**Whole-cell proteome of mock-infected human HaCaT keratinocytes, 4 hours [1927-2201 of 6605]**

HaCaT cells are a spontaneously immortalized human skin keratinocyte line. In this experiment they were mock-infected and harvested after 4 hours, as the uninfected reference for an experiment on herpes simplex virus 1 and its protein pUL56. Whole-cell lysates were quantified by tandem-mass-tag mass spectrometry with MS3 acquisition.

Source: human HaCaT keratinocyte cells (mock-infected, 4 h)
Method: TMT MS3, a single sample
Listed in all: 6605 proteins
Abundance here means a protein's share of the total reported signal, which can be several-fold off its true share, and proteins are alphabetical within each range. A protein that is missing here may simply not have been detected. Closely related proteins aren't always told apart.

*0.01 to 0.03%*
ABCF3 ATP-binding cassette sub-family F member 3
ABLIM1 Actin-binding LIM protein 1
ACAD9 Complex I assembly factor ACAD9, mitochondrial
AGR2 Anterior gradient protein 2 homolog
AHCYL1 S-adenosylhomocysteine hydrolase-like protein 1
AKAP11 A-kinase anchor protein 11
AKAP8L A-kinase anchor protein 8-like
AKR7A2 Aflatoxin B1 aldehyde reductase member 2
ANAPC1 Anaphase-promoting complex subunit 1
ANKRD11 Ankyrin repeat domain-containing protein 11
ANKS1A Ankyrin repeat and SAM domain-containing protein 1A
AP1M1 AP-1 complex subunit mu-1
ARGLU1 Arginine and glutamate-rich protein 1
ARHGAP12 Rho GTPase-activating protein 12
ARHGAP18 Rho GTPase-activating protein 18
ARID1A AT-rich interactive domain-containing protein 1A
ARID1B AT-rich interactive domain-containing protein 1B
ASH2L Set1/Ash2 histone methyltransferase complex subunit ASH2
ATAD1 Outer mitochondrial transmembrane helix translocase
ATAD5 ATPase family AAA domain-containing protein 5
ATG9A Autophagy-related protein 9A
ATL2 Atlastin-2
ATP5PF ATP synthase peripheral stalk subunit F6, mitochondrial
ATXN10 Ataxin-10
AURKB Aurora kinase B
BAG5 BAG family molecular chaperone regulator 5
BAG6 Large proline-rich protein BAG6
BAX Apoptosis regulator BAX
BCCIP BRCA2 and CDKN1A-interacting protein
BSG Basigin
C1orf52 UPF0690 protein C1orf52
CAMK2G Calcium/calmodulin-dependent protein kinase type II subunit gamma
CARD11 Caspase recruitment domain-containing protein 11
CCDC186 Coiled-coil domain-containing protein 186
CCDC43 Coiled-coil domain-containing protein 43
CCDC86 Coiled-coil domain-containing protein 86
CD9 CD9 antigen
CDCA2 Cell division cycle-associated protein 2
CDK13 Cyclin-dependent kinase 13
CDK2 Cyclin-dependent kinase 2
CDKAL1 Threonylcarbamoyladenosine tRNA methylthiotransferase
CDKN2AIP CDKN2A-interacting protein
CENPE Centromere-associated protein E
CENPH Centromere protein H
CEP55 Centrosomal protein of 55 kDa
CHAF1A Chromatin assembly factor 1 subunit A
CHAF1B Chromatin assembly factor 1 subunit B
CKAP2 Cytoskeleton-associated protein 2
CMAS N-acylneuraminate cytidylyltransferase
COG5 Conserved oligomeric Golgi complex subunit 5
COIL Coilin
COMT Catechol O-methyltransferase
COPS3 COP9 signalosome complex subunit 3
CPNE1 Copine-1
CPSF3 Cleavage and polyadenylation specificity factor subunit 3
CRK Adapter molecule crk
CSK Tyrosine-protein kinase CSK
CUTA Protein CutA
DAAM1 Disheveled-associated activator of morphogenesis 1
DBT Lipoamide acyltransferase component of branched-chain alpha-keto acid dehydrogenase complex, mitochondrial
DCAF13 DDB1- and CUL4-associated factor 13
DCTN6 Dynactin subunit 6
DDX42 ATP-dependent RNA helicase DDX42
DDX51 ATP-dependent RNA helicase DDX51
DENR Density-regulated protein
DERA Deoxyribose-phosphate aldolase
DHX37 Probable ATP-dependent RNA helicase DHX37
DHX57 Putative ATP-dependent RNA helicase DHX57
DIS3L2 DIS3-like exonuclease 2
DNAJC10 DnaJ homolog subfamily C member 10
DNAJC8 DnaJ homolog subfamily C member 8
DPYD Dihydropyrimidine dehydrogenase [NADP(+)]
DTX3L E3 ubiquitin-protein ligase DTX3L
DUS2 tRNA-dihydrouridine(20) synthase [NAD(P)+]-like
EDC3 Enhancer of mRNA-decapping protein 3
EHMT1 Histone-lysine N-methyltransferase EHMT1
EIF4E Eukaryotic translation initiation factor 4E
ERCC6 DNA excision repair protein ERCC-6
ERGIC3 Endoplasmic reticulum-Golgi intermediate compartment protein 3
ESYT2 Extended synaptotagmin-2
EXOSC7 Exosome complex component RRP42
FAF1 FAS-associated factor 1
FIP1L1 Pre-mRNA 3'-end-processing factor FIP1
FKBP2 Peptidyl-prolyl cis-trans isomerase FKBP2
FKBP3 Peptidyl-prolyl cis-trans isomerase FKBP3
FKBP8 Peptidyl-prolyl cis-trans isomerase FKBP8
FMR1 Fragile X messenger ribonucleoprotein 1
FYCO1 FYVE and coiled-coil domain-containing protein 1
GAK Cyclin-G-associated kinase
GCLC Glutamate--cysteine ligase catalytic subunit
GIT1 ARF GTPase-activating protein GIT1
GNB1L Guanine nucleotide-binding protein subunit beta-like protein 1
GNPDA1 Glucosamine-6-phosphate deaminase 1
GOLGA5 Golgin subfamily A member 5
GPC1 Glypican-1
GRIPAP1 GRIP1-associated protein 1
GRSF1 G-rich sequence factor 1
H1-10 Histone H1.10
H1-4 Histone H1.4
HEBP1 Heme-binding protein 1
HERC2 E3 ubiquitin-protein ligase HERC2
HINT1 Adenosine 5'-monophosphoramidase HINT1
HLA-A HLA class I histocompatibility antigen, A alpha chain
HMGN5 High mobility group nucleosome-binding domain-containing protein 5
HNRNPH2 Heterogeneous nuclear ribonucleoprotein H2
HSPA14 Heat shock 70 kDa protein 14
IDI1 Isopentenyl-diphosphate Delta-isomerase 1
IFIT1 Antiviral innate immune response effector IFIT1
IGBP1 Immunoglobulin-binding protein 1
KCTD12 BTB/POZ domain-containing protein KCTD12
KNSTRN Small kinetochore-associated protein
KPNA6 Importin subunit alpha-7
LACTB2 Endoribonuclease LACTB2
LEO1 RNA polymerase-associated protein LEO1
LPCAT2 Lysophosphatidylcholine acyltransferase 2
LRSAM1 E3 ubiquitin-protein ligase LRSAM1
LSS Lanosterol synthase
MACC1 Metastasis-associated in colon cancer protein 1
MANF Mesencephalic astrocyte-derived neurotrophic factor
MAST4 Microtubule-associated serine/threonine-protein kinase 4
MFN1 Mitofusin-1
MFN2 Mitofusin-2
MGME1 Mitochondrial genome maintenance exonuclease 1
MIA2 Melanoma inhibitory activity protein 2
MINK1 Misshapen-like kinase 1
MIS18BP1 Mis18-binding protein 1
MORC2 ATPase MORC2
MORC3 MORC family CW-type zinc finger protein 3
MRI1 Methylthioribose-1-phosphate isomerase
MRPL1 Large ribosomal subunit protein uL1m
MRPL16 Large ribosomal subunit protein uL16m
MRPL24 Large ribosomal subunit protein uL24m
MRPL44 Large ribosomal subunit protein mL44
MRPL46 Large ribosomal subunit protein mL46
MSH3 DNA mismatch repair protein Msh3
MTAP S-methyl-5'-thioadenosine phosphorylase
MTPAP Poly(A) RNA polymerase, mitochondrial
NCAPD3 Condensin-2 complex subunit D3
NDUFS3 NADH dehydrogenase [ubiquinone] iron-sulfur protein 3, mitochondrial
NDUFV2 NADH dehydrogenase [ubiquinone] flavoprotein 2, mitochondrial
NDUFV3 NADH dehydrogenase [ubiquinone] flavoprotein 3, mitochondrial
NELFA Negative elongation factor A
NELFB Negative elongation factor B
NFAT5 Nuclear factor of activated T-cells 5
NFKB2 Nuclear factor NF-kappa-B p100 subunit
NFXL1 NF-X1-type zinc finger protein NFXL1
NOL10 Nucleolar protein 10
NOL6 Nucleolar protein 6
NPLOC4 Nuclear protein localization protein 4 homolog
NSD1 Histone-lysine N-methyltransferase, H3 lysine-36 specific
NSDHL Sterol-4-alpha-carboxylate 3-dehydrogenase, decarboxylating
NT5DC1 5'-nucleotidase domain-containing protein 1
NTPCR Cancer-related nucleoside-triphosphatase
NUCKS1 Nuclear ubiquitous casein and cyclin-dependent kinase substrate 1
NUMBL Numb-like protein
OAS3 2'-5'-oligoadenylate synthase 3
OBI1 ORC ubiquitin ligase 1
OBSL1 Obscurin-like protein 1
OFD1 Centriole and centriolar satellite protein OFD1
ORC1 Origin recognition complex subunit 1
OSBPL3 Oxysterol-binding protein-related protein 3
OSBPL8 Oxysterol-binding protein-related protein 8
OTUD7B OTU domain-containing protein 7B
OXSR1 Serine/threonine-protein kinase OSR1
PACSIN2 Protein kinase C and casein kinase substrate in neurons protein 2
PACSIN3 Protein kinase C and casein kinase substrate in neurons protein 3
PAK1IP1 p21-activated protein kinase-interacting protein 1
PARD3 Partitioning defective 3 homolog
PAWR PRKC apoptosis WT1 regulator protein
PCDH1 Protocadherin-1
PDHX Pyruvate dehydrogenase protein X component, mitochondrial
PDLIM4 PDZ and LIM domain protein 4
PDXDC1 Pyridoxal-dependent decarboxylase domain-containing protein 1
PGK2 Phosphoglycerate kinase 2
PIGK GPI-anchor transamidase
PIK3C3 Phosphatidylinositol 3-kinase catalytic subunit type 3
PIK3R4 Phosphoinositide 3-kinase regulatory subunit 4
PIP4K2B Phosphatidylinositol 5-phosphate 4-kinase type-2 beta
PITPNA Phosphatidylinositol transfer protein alpha isoform
PLK1 Serine/threonine-protein kinase PLK1
PLS1 Plastin-1
POLR1E DNA-directed RNA polymerase I subunit RPA49
POLR1G DNA-directed RNA polymerase I subunit RPA34
PPA2 Inorganic pyrophosphatase 2, mitochondrial
PPAT Amidophosphoribosyltransferase
PPP4R3B Serine/threonine-protein phosphatase 4 regulatory subunit 3B
PRKAA1 5'-AMP-activated protein kinase catalytic subunit alpha-1
PRMT3 Protein arginine N-methyltransferase 3
PRPF4 U4/U6 small nuclear ribonucleoprotein Prp4
PSMB3 Proteasome subunit beta type-3
PSMB5 Proteasome subunit beta type-5
PTMS Parathymosin
PTPN12 Tyrosine-protein phosphatase non-receptor type 12
PTPRK Receptor-type tyrosine-protein phosphatase kappa
QSER1 Glutamine and serine-rich protein 1
RAB2B Ras-related protein Rab-2B
RABEPK Rab9 effector protein with kelch motifs
RABGGTA Geranylgeranyl transferase type-2 subunit alpha
RALGAPA1 Ral GTPase-activating protein subunit alpha-1
RANBP1 Ran-specific GTPase-activating protein
RB1CC1 RB1-inducible coiled-coil protein 1
RBM7 RNA-binding protein 7
RCN2 Reticulocalbin-2
RELA Transcription factor p65
RELCH RAB11-binding protein RELCH
REPS1 RalBP1-associated Eps domain-containing protein 1
RFC5 Replication factor C subunit 5
RIN1 Ras and Rab interactor 1
RNF114 E3 ubiquitin-protein ligase RNF114
RPP38 Ribonuclease P protein subunit p38
RRP8 Ribosomal RNA-processing protein 8
RRS1 Ribosome biogenesis regulatory protein homolog
RTKN Rhotekin
SAMHD1 Deoxynucleoside triphosphate triphosphohydrolase SAMHD1
SAP18 Histone deacetylase complex subunit SAP18
SARNP SAP domain-containing ribonucleoprotein
SCRN1 Secernin-1
SDHB Succinate dehydrogenase [ubiquinone] iron-sulfur subunit, mitochondrial
SF3B6 Splicing factor 3B subunit 6
SGPL1 Sphingosine-1-phosphate lyase 1
SLC12A2 Solute carrier family 12 member 2
SLU7 Pre-mRNA-splicing factor SLU7
SMC5 Structural maintenance of chromosomes protein 5
SMU1 WD40 repeat-containing protein SMU1
SOX15 Transcription factor SOX-15
SP100 Nuclear autoantigen Sp-100
SPART Spartin
SPINT1 Kunitz-type protease inhibitor 1
SPR Sepiapterin reductase
STRN Striatin
SYK Tyrosine-protein kinase SYK
TACC1 Transforming acidic coiled-coil-containing protein 1
TASOR Protein TASOR
TBC1D23 TBC1 domain family member 23
TFIP11 Tuftelin-interacting protein 11
TGFBI Transforming growth factor-beta-induced protein ig-h3
TKFC Triokinase/FMN cyclase
TM9SF3 Transmembrane 9 superfamily member 3
TMA7 Translation machinery-associated protein 7
TMED10 Transmembrane emp24 domain-containing protein 10
TMED2 Transmembrane emp24 domain-containing protein 2
TMED9 Transmembrane emp24 domain-containing protein 9
TMX1 Thioredoxin-related transmembrane protein 1
TMX3 Protein disulfide-isomerase TMX3
TOPBP1 DNA topoisomerase 2-binding protein 1
TOR1B Torsin-1B
TP63 Tumor protein 63
TRIM33 E3 ubiquitin-protein ligase TRIM33
TRIP4 Activating signal cointegrator 1
TRMT5 tRNA (guanine(37)-N(1))-methyltransferase
TTLL12 Tubulin--tyrosine ligase-like protein 12
UAP1 UDP-N-acetylhexosamine pyrophosphorylase
UBE2M NEDD8-conjugating enzyme Ubc12
UBE2V1 Ubiquitin-conjugating enzyme E2 variant 1
UPF3A Regulator of nonsense transcripts 3A
URB1 Nucleolar pre-ribosomal-associated protein 1
USP34 Ubiquitin carboxyl-terminal hydrolase 34
USP39 Ubiquitin carboxyl-terminal hydrolase 39
UTP11 Probable U3 small nucleolar RNA-associated protein 11
VPS39 Vam6/Vps39-like protein
VPS4A Vacuolar protein sorting-associated protein 4A
VPS50 Syndetin
VTA1 Vacuolar protein sorting-associated protein VTA1 homolog
WDR12 Ribosome biogenesis protein WDR12
WDR75 WD repeat-containing protein 75
WRNIP1 ATPase WRNIP1
YARS2 Tyrosine--tRNA ligase, mitochondrial
YKT6 Synaptobrevin homolog YKT6
ZC3H7B Zinc finger CCCH domain-containing protein 7B
ZFYVE16 Zinc finger FYVE domain-containing protein 16
ZMPSTE24 CAAX prenyl protease 1 homolog
ZNF280C Zinc finger protein 280C
ZNF326 DBIRD complex subunit ZNF326
ZNF451 E3 SUMO-protein ligase ZNF451
ZNF598 E3 ubiquitin-protein ligase ZNF598